CRY2 – Cryptochrome-2 in Homo sapiens [Q49AN0]

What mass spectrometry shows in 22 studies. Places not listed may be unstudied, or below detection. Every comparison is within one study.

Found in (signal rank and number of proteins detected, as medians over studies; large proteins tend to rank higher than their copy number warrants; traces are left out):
memory T cells [rank 3200 of 5500 (1 study)]
D283 Med cells [rank 5500 of 9600 (1 study)]
lentoid bodies [rank 5500 of 8700 (1 study)]
trophectoderm-like cells [rank 5700 of 8600 (1 study)]
SW480 cells [rank 5700 of 8500 (1 study)]
T-REx-293 cells [rank 5800 of 8900 (1 study)]
prostate cancer cells [rank 6200 of 9600 (1 study)]
Huh7 cells [rank 6800 of 11000 (1 study)]
1321N1 cells [rank 7400 of 11000 (1 study)]

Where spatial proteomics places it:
nucleus [NCI-H1568 cells, NCI-H1975 cells, NCI-H2009 cells, NCI-H727 cells]
cytosol, including cytoskeleton [HCC827 cells]
nucleosol [MCF7 cells, NCI-H322 cells]

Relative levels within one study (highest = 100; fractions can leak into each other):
MCF7 cells 100, HCC1187 cells 63, LCC2 cells 63, HCC70 cells 59, down to BT-549 cells 38
MCF7 cells 100, HCC1419 cells 91, T47D cells 84, CAL-51 cells 65, down to HCC1143 cells 42
MDA-MB-453 cells 100, SUM185PE cells 71, MDA-MB-231 cells 54, HCC1599 cells 54, down to BT-549 cells 50
TANOUE cells 100, MN-60 cells 94, PEER cells 69, MOLT-13 cells 68, down to HAL-01 cells 38

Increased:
5 µM FRB56 vs untreated — patient-derived GNS166 glioma stem cells cultured as adherent neural stem cell cultures — 1.6x (n=4)
MLN4924 (2 µM, 24 h) vs DMSO — human HEK293T cells — 2.6x (n=3)
MLN4924 vs DMSO in complete medium — human HEK293T cells — 3.6x (n=4)
MLN4924 vs DMSO in cysteine-free medium — human HEK293T cells — 3.7x (n=4)

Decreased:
E14 (1 µM, 18 h) vs DMSO — human MM.1S multiple myeloma cells — 2.4x (n=4)
MVA infection (12 h) vs mock-infected (12 h) — PMA-differentiated human THP-1 macrophages — 1.4x (n=2)
MVA infection with cytosine arabinoside (12 h) vs mock-infected (12 h) — PMA-differentiated human THP-1 macrophages — 1.5x (n=2)
heat-inactivated MVA (12 h) vs mock-infected (12 h) — PMA-differentiated human THP-1 macrophages — 1.3x (n=2)

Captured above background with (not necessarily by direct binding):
ARNTL pull-down vs IgG, enzalutamide-resistant 42D cells — RIME pull-downs from human 42D enzalutamide-resistant prostate cancer cells — quantified only in ARNTL 42D (n=4)
H1.2 pull-down vs beads only — Strep-tag pull-downs from human HEK293T cell lysate with recombinant H1.2 bait vs Strep-tag pull-downs from human HEK293T cell lysate with no bait protein — quantified only in H1.2 wild-type (n=3)
ARNTL pull-down vs IgG, cells in FBS — RIME pull-downs from human LNCaP prostate cancer cells — quantified only in ARNTL FBS (n=4)
ARNTL pull-down vs IgG, cells treated with enzalutamide for 48 h — RIME pull-downs from human LNCaP prostate cancer cells — quantified only in ARNTL enzalutamide (n=4)
3D spheres enriched for cancer stem cells vs adherent 2D culture — primary high-grade serous ovarian cancer cells derived from patient ascites and cultured ex vivo — 1.9x (n=10)

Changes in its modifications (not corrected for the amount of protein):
K475 ubiquitylation (GlyGly on lysine) (Q49AN0): atrial fibrillation vs sinus rhythm — left atrial appendage tissue of patients undergoing cardiac valve surgery — 3.7x higher (n=3)